== Os04g0679100 (Clathrin light chain 1), Oryza sativa ==

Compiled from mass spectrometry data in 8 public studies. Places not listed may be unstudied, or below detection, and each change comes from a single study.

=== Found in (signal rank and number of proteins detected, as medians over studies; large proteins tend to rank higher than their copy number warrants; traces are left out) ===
• seedling; #670 of 4200 (1 study)
• leaf; #970 of 6200 (5 studies, 180 to 3500)
• shoot (Oryza sativa with Rhizoctonia solani); #940 of 4300 (1 study)
• shoot; #940 of 4300 (1 study)
• seed; #1100 of 6000 (1 study)
• cultured cells; #810 of 1900 (1 study)

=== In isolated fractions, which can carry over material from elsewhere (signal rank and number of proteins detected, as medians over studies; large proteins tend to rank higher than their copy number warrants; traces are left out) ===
• shoot, extracellular vesicles (Oryza sativa with Rhizoctonia solani); #160 of 3300 (1 study)
• shoot, extracellular vesicles; #190 of 3900 (1 study)

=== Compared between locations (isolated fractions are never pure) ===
• seed vs leaf [Oryza sativa]: 4.6-fold higher (n=3)